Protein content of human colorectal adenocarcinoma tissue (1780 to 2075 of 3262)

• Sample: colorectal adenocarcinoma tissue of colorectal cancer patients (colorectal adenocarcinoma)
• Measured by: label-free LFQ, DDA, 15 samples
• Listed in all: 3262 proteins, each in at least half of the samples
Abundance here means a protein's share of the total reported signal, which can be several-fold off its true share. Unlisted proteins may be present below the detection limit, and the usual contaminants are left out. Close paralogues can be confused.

Rank	Gene name	Name	Abundance (ppm)	Seen in
1780	DBT	Lipoamide acyltransferase component of branched-chain alpha-keto acid dehydrogenase complex, mitochondrial	36	15/15
1781	NPLOC4	Nuclear protein localization protein 4 homolog	36	15/15
1782	LACTB	Serine beta-lactamase-like protein LACTB, mitochondrial	36	13/15
1783	ARHGEF7	Rho guanine nucleotide exchange factor 7	36	14/15
1784	MEMO1	Protein MEMO1	36	15/15
1785	SLK	STE20-like serine/threonine-protein kinase	36	15/15
1786	SMARCC2	SWI/SNF complex subunit SMARCC2	36	15/15
1787	NUP62	Nuclear pore glycoprotein p62	36	14/15
1788	VWA5A	von Willebrand factor A domain-containing protein 5A	36	13/15
1789	TNPO3	Transportin-3	36	15/15
1790	HMGCL	Hydroxymethylglutaryl-CoA lyase, mitochondrial	36	15/15
1791	ARMT1	Damage-control phosphatase ARMT1	36	15/15
1792	ATP5ME	ATP synthase F(0) complex subunit e, mitochondrial	36	15/15
1793	UBE2K	Ubiquitin-conjugating enzyme E2 K	36	15/15
1794	AIF1	Allograft inflammatory factor 1	36	15/15
1795	OCIAD2	OCIA domain-containing protein 2	36	14/15
1796	AK4	Adenylate kinase 4, mitochondrial	36	14/15
1797	ITLN1	Intelectin 1	36	10/15
1798	DNAJC11	DnaJ homolog subfamily C member 11	36	15/15
1799	POGLUT3	Protein O-glucosyltransferase 3	36	15/15
1800	BIN1	Myc box-dependent-interacting protein 1	35	15/15
1801	UBE2M	NEDD8-conjugating enzyme Ubc12	35	15/15
1802	HNRNPLL	Heterogeneous nuclear ribonucleoprotein L-like	35	15/15
1803	AGRN	Agrin	35	15/15
1804	AEBP1	Adipocyte enhancer-binding protein 1	35	15/15
1805	GSTM1	Glutathione S-transferase Mu 1	35	11/15
1806	GLIPR2	Golgi-associated plant pathogenesis-related protein 1	35	15/15
1807	COLGALT1	Procollagen galactosyltransferase 1	35	15/15
1808	SORBS3	Vinexin	35	12/15
1809	PSME3	Proteasome activator complex subunit 3	35	15/15
1810	DBN1	Drebrin	35	14/15
1811	CPA3	Mast cell carboxypeptidase A	35	12/15
1812	MRPL50	Large ribosomal subunit protein mL50	35	12/15
1813	PBDC1	Protein PBDC1	35	15/15
1814	BCKDHB	2-oxoisovalerate dehydrogenase subunit beta, mitochondrial	35	12/15
1815	MRC1	Macrophage mannose receptor 1	35	11/15
1816	NCF2	Neutrophil cytosol factor 2	35	14/15
1817	SRSF6	Serine/arginine-rich splicing factor 6	35	14/15
1818	PDCD5	Programmed cell death protein 5	35	15/15
1819	TTC1	Tetratricopeptide repeat protein 1	35	14/15
1820	CNPY3	Protein canopy homolog 3	35	15/15
1821	CST3	Cystatin-C	35	14/15
1822	IDI1	Isopentenyl-diphosphate Delta-isomerase 1	35	13/15
1823	BAG6	Large proline-rich protein BAG6	35	14/15
1824	CDA	Cytidine deaminase	35	15/15
1825	PPT1	Palmitoyl-protein thioesterase 1	35	14/15
1826	HEPH	Hephaestin	35	14/15
1827	MYO1A	Unconventional myosin-Ia	35	11/15
1828	CDK5RAP3	CDK5 regulatory subunit-associated protein 3	34	15/15
1829	JPT1	Jupiter microtubule associated homolog 1	34	15/15
1830	COPS3	COP9 signalosome complex subunit 3	34	15/15
1831	RAP1GDS1	Rap1 GTPase-GDP dissociation stimulator 1	34	15/15
1832	TPMT	Thiopurine S-methyltransferase	34	14/15
1833	HEATR1	HEAT repeat-containing protein 1	34	14/15
1834	GPNMB	Transmembrane glycoprotein NMB	34	12/15
1835	BASP1	Brain acid soluble protein 1	34	15/15
1836	SLC2A1	Solute carrier family 2, facilitated glucose transporter member 1	34	14/15
1837	LMOD1	Leiomodin-1	34	13/15
1838	MRPS22	Small ribosomal subunit protein mS22	34	13/15
1839	IDH3G	Isocitrate dehydrogenase [NAD] subunit gamma, mitochondrial	34	14/15
1840	ARRB1	Beta-arrestin-1	34	15/15
1841	TXNDC12	Thioredoxin domain-containing protein 12	34	14/15
1842	NMES1	Normal mucosa of esophagus-specific gene 1 protein	34	14/15
1843	NAE1	NEDD8-activating enzyme E1 regulatory subunit	34	15/15
1844	EIF2AK2	Interferon-induced, double-stranded RNA-activated protein kinase	34	14/15
1845	HMGB3	High mobility group protein B3	34	13/15
1846	SNX12	Sorting nexin-12	34	15/15
1847	TRIM21	E3 ubiquitin-protein ligase TRIM21	34	13/15
1848	NSDHL	Sterol-4-alpha-carboxylate 3-dehydrogenase, decarboxylating	34	15/15
1849	TUBG1/TUBG2	Tubulin gamma-1 chain	34	15/15
1850	BAG3	BAG family molecular chaperone regulator 3	34	14/15
1851	TECR	Very-long-chain enoyl-CoA reductase	34	15/15
1852	COX7C	Cytochrome c oxidase subunit 7C, mitochondrial	34	12/15
1853	ABCF1	ATP-binding cassette sub-family F member 1	34	15/15
1854	IGF2BP2	Insulin-like growth factor 2 mRNA-binding protein 2	34	14/15
1855	PLPBP	Pyridoxal phosphate homeostasis protein	33	15/15
1856	TBXAS1	Thromboxane-A synthase	33	15/15
1857	A0A0X9UWK7	MS-D4 heavy chain variable region	33	14/15
1858	DNAJA3	DnaJ homolog subfamily A member 3, mitochondrial	33	14/15
1859	TJP2	Tight junction protein 2	33	14/15
1860	RPE	Ribulose-phosphate 3-epimerase	33	14/15
1861	GRSF1	G-rich sequence factor 1	33	14/15
1862	PLAA	Phospholipase A-2-activating protein	33	15/15
1863	VPS25	Vacuolar protein-sorting-associated protein 25	33	15/15
1864	GMPPA	Mannose-1-phosphate guanylyltransferase regulatory subunit alpha	33	15/15
1865	MAPRE2	Microtubule-associated protein RP/EB family member 2	33	15/15
1866	ETFDH	Electron transfer flavoprotein-ubiquinone oxidoreductase, mitochondrial	33	14/15
1867	Q86U75		33	14/15
1868	PPP3CA	Protein phosphatase 3 catalytic subunit alpha	33	15/15
1869	COMMD9	COMM domain-containing protein 9	33	11/15
1870	MICAL1	[F-actin]-monooxygenase MICAL1	33	13/15
1871	RAB35	Ras-related protein Rab-35	33	14/15
1872	PPP1CC	Serine/threonine-protein phosphatase PP1-gamma catalytic subunit	33	14/15
1873	TXN2	Thioredoxin, mitochondrial	33	14/15
1874	RHOG	Rho-related GTP-binding protein RhoG	33	15/15
1875	MRPL39	Large ribosomal subunit protein mL39	33	13/15
1876	PRKCA	Protein kinase C alpha type	33	15/15
1877	C8A	Complement component C8 alpha chain	33	15/15
1878	SMARCA5	SWI/SNF-related matrix-associated actin-dependent regulator of chromatin subfamily A member 5	33	14/15
1879	CHORDC1	Cysteine and histidine-rich domain-containing protein 1	33	14/15
1880	A0A193CHQ9	10E8 heavy chain variable region	33	13/15
1881	PDAP1	28 kDa heat- and acid-stable phosphoprotein	33	15/15
1882	SEPTIN6	Septin-6	33	15/15
1883	REXO2	Oligoribonuclease, mitochondrial	33	15/15
1884	NHLRC2	NHL repeat-containing protein 2	33	14/15
1885	SPAG9	C-Jun-amino-terminal kinase-interacting protein 4	32	15/15
1886	ARF6	ADP-ribosylation factor 6	32	15/15
1887	P4HA2	Prolyl 4-hydroxylase subunit alpha-2	32	15/15
1888	LLGL2	LLGL scribble cell polarity complex component 2	32	14/15
1889	TRIP6	Thyroid receptor-interacting protein 6	32	14/15
1890	CUL5	Cullin-5	32	13/15
1891	FHL3	Four and a half LIM domains protein 3	32	15/15
1892	SVIL	Supervillin	32	15/15
1893	AP1M2	AP-1 complex subunit mu-2	32	13/15
1894	PAPSS1	Bifunctional 3'-phosphoadenosine 5'-phosphosulfate synthase 1	32	14/15
1895	TRIOBP	TRIO and F-actin-binding protein	32	15/15
1896	DTX3L	E3 ubiquitin-protein ligase DTX3L	32	14/15
1897	H6PD	GDH/6PGL endoplasmic bifunctional protein	32	14/15
1898	CSNK2B	Casein kinase II subunit beta	32	14/15
1899	PLEK	Pleckstrin	32	13/15
1900	CAB39	Calcium-binding protein 39	32	15/15
1901	DSC2	Desmocollin-2	32	13/15
1902	LAMP2	Lysosome-associated membrane glycoprotein 2	32	14/15
1903	G3BP2	Ras GTPase-activating protein-binding protein 2	32	15/15
1904	PLOD1	Procollagen-lysine,2-oxoglutarate 5-dioxygenase 1	32	15/15
1905	COL6A6	Collagen alpha-6(VI) chain	32	11/15
1906	LHPP	Phospholysine phosphohistidine inorganic pyrophosphate phosphatase	32	14/15
1907	NDUFA13	NADH dehydrogenase [ubiquinone] 1 alpha subcomplex subunit 13	32	15/15
1908	REG1A	Lithostathine-1-alpha	32	8/15
1909	RAB18	Ras-related protein Rab-18	32	15/15
1910	SH3GL1	Endophilin-A2	32	14/15
1911	SARS2	Serine--tRNA ligase, mitochondrial	32	11/15
1912	LBR		32	15/15
1913	CPOX	Oxygen-dependent coproporphyrinogen-III oxidase, mitochondrial	31	14/15
1914	MYO1F	Unconventional myosin-If	31	15/15
1915	BCAS2	Pre-mRNA-splicing factor SPF27	31	11/15
1916	HAGH	Hydroxyacylglutathione hydrolase, mitochondrial	31	15/15
1917	FUBP3	Far upstream element-binding protein 3	31	15/15
1918	CSK	Tyrosine-protein kinase CSK	31	15/15
1919	MTDH	Protein LYRIC	31	15/15
1920	P3H1	Prolyl 3-hydroxylase 1	31	14/15
1921	SORBS2	Sorbin and SH3 domain-containing protein 2	31	13/15
1922	BTF3L4	Transcription factor BTF3 homolog 4	31	13/15
1923	DDX39A	ATP-dependent RNA helicase DDX39A	31	14/15
1924	PSMB5	Proteasome subunit beta type-5	31	15/15
1925	MACROD1	ADP-ribose glycohydrolase MACROD1	31	15/15
1926	THOP1	Thimet oligopeptidase	31	15/15
1927	HGS	Hepatocyte growth factor-regulated tyrosine kinase substrate	31	15/15
1928	DEK	Protein DEK	31	15/15
1929	SNRNP40	U5 small nuclear ribonucleoprotein 40 kDa protein	31	14/15
1930	CKAP5	Cytoskeleton-associated protein 5	31	15/15
1931	ZMPSTE24	CAAX prenyl protease 1 homolog	31	15/15
1932	PCCA	Propionyl-CoA carboxylase alpha chain, mitochondrial	31	15/15
1933	WDR77	Methylosome protein WDR77	31	15/15
1934	SPTA1	Spectrin alpha chain, erythrocytic 1	31	14/15
1935	APCS	Serum amyloid P-component	31	15/15
1936	C1QA	Complement C1q subcomponent subunit A	31	15/15
1937	CYP2S1	Cytochrome P450 2S1	31	14/15
1938	MMS19	MMS19 nucleotide excision repair protein homolog	31	15/15
1939	COPS8	COP9 signalosome complex subunit 8	31	14/15
1940	PRPF6	Pre-mRNA-processing factor 6	31	14/15
1941	GPX3	Glutathione peroxidase 3	31	15/15
1942	ARL3	ADP-ribosylation factor-like protein 3	31	14/15
1943	ANK3	Ankyrin-3	31	14/15
1944	CLEC3B	Tetranectin	31	14/15
1945	PTGIS	Prostacyclin synthase	30	11/15
1946	SH3KBP1	SH3 domain-containing kinase-binding protein 1	30	14/15
1947	VAMP3	Vesicle-associated membrane protein 3	30	15/15
1948	GSDMD	Gasdermin-D	30	15/15
1949	JCHAIN	Immunoglobulin J chain	30	12/15
1950	THBS2	Thrombospondin-2	30	12/15
1951	EIF2A	Eukaryotic translation initiation factor 2A	30	15/15
1952	TINAGL1	Tubulointerstitial nephritis antigen-like	30	15/15
1953	FAM162A	Protein FAM162A	30	15/15
1954	M6PR	Cation-dependent mannose-6-phosphate receptor	30	15/15
1955	MARCKSL1	MARCKS-related protein	30	14/15
1956	PRKAA1	5'-AMP-activated protein kinase catalytic subunit alpha-1	30	15/15
1957	SLC1A5	Neutral amino acid transporter B(0)	30	12/15
1958	STT3B	Dolichyl-diphosphooligosaccharide--protein glycosyltransferase subunit STT3B	30	15/15
1959	TBL2	Transducin beta-like protein 2	30	14/15
1960	AHNAK2	Protein AHNAK2	30	13/15
1961	ME1	NADP-dependent malic enzyme	30	13/15
1962	ACOT13	Acyl-coenzyme A thioesterase 13	30	10/15
1963	UAP1	UDP-N-acetylhexosamine pyrophosphorylase	30	13/15
1964	EEF1E1	Eukaryotic translation elongation factor 1 epsilon-1	30	14/15
1965	MCCC1	Methylcrotonoyl-CoA carboxylase subunit alpha, mitochondrial	30	13/15
1966	GMPR2	GMP reductase 2	29	15/15
1967	LSM5	U6 snRNA-associated Sm-like protein LSm5	29	15/15
1968	MYG1	MYG1 exonuclease	29	15/15
1969	ICAM1	Intercellular adhesion molecule 1	29	15/15
1970	SNRPE	Small nuclear ribonucleoprotein E	29	11/15
1971	C7	Complement component C7	29	15/15
1972	LAMTOR3	Ragulator complex protein LAMTOR3	29	14/15
1973	RALA	Ras-related protein Ral-A	29	15/15
1974	ARHGAP17	Rho GTPase-activating protein 17	29	15/15
1975	Q8TCD0	Ig-like domain-containing protein	29	9/15
1976	CISD1	CDGSH iron-sulfur domain-containing protein 1	29	15/15
1977	HIGD2A	HIG1 domain family member 2A, mitochondrial	29	14/15
1978	DDX18	ATP-dependent RNA helicase DDX18	29	13/15
1979	RMDN3	Regulator of microtubule dynamics protein 3	29	13/15
1980	POFUT1	GDP-fucose protein O-fucosyltransferase 1	29	13/15
1981	MOB1A/MOB1B	MOB kinase activator 1A	29	15/15
1982	PRKAB1	5'-AMP-activated protein kinase subunit beta-1	29	13/15
1983	VILL	Villin-like protein	29	12/15
1984	CHMP5	Charged multivesicular body protein 5	29	15/15
1985	TACO1	Translational activator of cytochrome c oxidase 1	29	15/15
1986	WBP11	WW domain-binding protein 11	29	14/15
1987	PSMD10	26S proteasome non-ATPase regulatory subunit 10	29	15/15
1988	ABI1	Abl interactor 1	29	15/15
1989	RPL38	Large ribosomal subunit protein eL38	29	15/15
1990	UBQLN1	Ubiquilin-1	29	15/15
1991	OCIAD1	OCIA domain-containing protein 1	29	15/15
1992	NDUFS6	NADH dehydrogenase [ubiquinone] iron-sulfur protein 6, mitochondrial	29	15/15
1993	LSM8	U6 snRNA-associated Sm-like protein LSm8	29	14/15
1994	SMU1	WD40 repeat-containing protein SMU1	29	14/15
1995	SLC25A4	ADP/ATP translocase 1	29	15/15
1996	FBLIM1	Filamin-binding LIM protein 1	29	15/15
1997	PON1	Serum paraoxonase/arylesterase 1	29	15/15
1998	AGMAT	Guanidino acid hydrolase, mitochondrial	28	13/15
1999	CAMK2G	Calcium/calmodulin-dependent protein kinase type II subunit gamma	28	15/15
2000	PSAT1	Phosphoserine aminotransferase	28	15/15
2001	SON	Protein SON	28	13/15
2002	MYL1/MYL3	Myosin light chain 1/3, skeletal muscle isoform	28	12/15
2003	HPCAL1	Hippocalcin-like protein 1	28	14/15
2004	MBOAT7	Membrane-bound acylglycerophosphatidylinositol O-acyltransferase MBOAT7	28	15/15
2005	TMOD1	Tropomodulin-1	28	9/15
2006	CTBP2	C-terminal-binding protein 2	28	14/15
2007	CPSF7	Cleavage and polyadenylation specificity factor subunit 7	28	14/15
2008	KPNA6	Importin subunit alpha-7	28	14/15
2009	VTA1	Vacuolar protein sorting-associated protein VTA1 homolog	28	15/15
2010	IGKV4-1	Immunoglobulin kappa variable 4-1	28	15/15
2011	NUBP2	Cytosolic Fe-S cluster assembly factor NUBP2	28	13/15
2012	SYK	Tyrosine-protein kinase SYK	28	14/15
2013	ATG7	Ubiquitin-like modifier-activating enzyme ATG7	28	14/15
2014	GCLC	Glutamate--cysteine ligase catalytic subunit	28	14/15
2015	MMP2	72 kDa type IV collagenase	28	14/15
2016	NMI	N-myc-interactor	28	15/15
2017	GSTM2	Glutathione S-transferase Mu 2	28	12/15
2018	C1QC	Complement C1q subcomponent subunit C	28	15/15
2019	DNAJC13	DnaJ homolog subfamily C member 13	28	14/15
2020	PFDN6	Prefoldin subunit 6	28	15/15
2021	ALDH3A2	Aldehyde dehydrogenase family 3 member A2	28	14/15
2022	TSFM	Elongation factor Ts, mitochondrial	28	15/15
2023	STRN	Striatin	28	13/15
2024	SMAD2	Mothers against decapentaplegic homolog 2	28	15/15
2025	NT5E	5'-nucleotidase	28	14/15
2026	MFF	Mitochondrial fission factor	28	9/15
2027	EPS15	Epidermal growth factor receptor substrate 15	28	13/15
2028	CFHR1	Complement factor H-related protein 1	27	13/15
2029	MAGOHB	Protein mago nashi homolog 2	27	14/15
2030	EMD	Emerin	27	15/15
2031	APOC3	Apolipoprotein C-III	27	14/15
2032	PABPN1/BCL2L2	Polyadenylate-binding protein 2	27	14/15
2033	PLXNB2	Plexin-B2	27	13/15
2034	EPS15L1	Epidermal growth factor receptor substrate 15-like 1	27	15/15
2035	POLR2H	DNA-directed RNA polymerases I, II, and III subunit RPABC3	27	15/15
2036	NCEH1	Neutral cholesterol ester hydrolase 1	27	14/15
2037	CHDH	Choline dehydrogenase, mitochondrial	27	13/15
2038	BOP1	Ribosome biogenesis protein BOP1	27	12/15
2039	S100A14	Protein S100-A14	27	14/15
2040	GCDH	Glutaryl-CoA dehydrogenase, mitochondrial	27	14/15
2041	SERPIND1	Heparin cofactor 2	27	15/15
2042	PPIL3	Peptidyl-prolyl cis-trans isomerase-like 3	27	13/15
2043	NPM3	Nucleoplasmin-3	27	12/15
2044	LRRC40	Leucine-rich repeat-containing protein 40	27	14/15
2045	VAC14	Protein VAC14 homolog	27	15/15
2046	SUMF2	Inactive C-alpha-formylglycine-generating enzyme 2	27	14/15
2047	S6BGD6	IgG L chain	27	15/15
2048	CFL2	Cofilin-2	27	13/15
2049	MGLL	Monoglyceride lipase	27	15/15
2050	CD55	Complement decay-accelerating factor	27	13/15
2051	UACA	Uveal autoantigen with coiled-coil domains and ankyrin repeats	27	13/15
2052	MIPEP	Mitochondrial intermediate peptidase	27	14/15
2053	CD163	Scavenger receptor cysteine-rich type 1 protein M130	27	14/15
2054	EMC1	ER membrane protein complex subunit 1	27	13/15
2055	EPS8L3	Epidermal growth factor receptor kinase substrate 8-like protein 3	27	14/15
2056	TJP1	Tight junction protein 1	27	14/15
2057	DPM1	Dolichol-phosphate mannosyltransferase subunit 1	27	15/15
2058	ITPR3	Inositol 1,4,5-trisphosphate-gated calcium channel ITPR3	27	13/15
2059	MRPS27	Small ribosomal subunit protein mS27	27	11/15
2060	NDUFS5	NADH dehydrogenase [ubiquinone] iron-sulfur protein 5	27	15/15
2061	DDX42	ATP-dependent RNA helicase DDX42	27	13/15
2062	KGD4	Alpha-ketoglutarate dehydrogenase component 4	26	13/15
2063	NUDT2	Bis(5'-nucleosyl)-tetraphosphatase [asymmetrical]	26	14/15
2064	SDSL	Serine dehydratase-like	26	10/15
2065	CHERP	Calcium homeostasis endoplasmic reticulum protein	26	15/15
2066	PLOD2	Procollagen-lysine,2-oxoglutarate 5-dioxygenase 2	26	13/15
2067	SRSF9	Serine/arginine-rich splicing factor 9	26	14/15
2068	USP39	Ubiquitin carboxyl-terminal hydrolase 39	26	14/15
2069	PITPNA	Phosphatidylinositol transfer protein alpha isoform	26	12/15
2070	AIP	AH receptor-interacting protein	26	14/15
2071	PAK1	Serine/threonine-protein kinase PAK 1	26	14/15
2072	HS1BP3	HCLS1-binding protein 3	26	15/15
2073	CDC42BPB	Serine/threonine-protein kinase MRCK beta	26	15/15
2074	GON7	EKC/KEOPS complex subunit GON7	26	12/15
2075	ENAH	Protein enabled homolog	26	14/15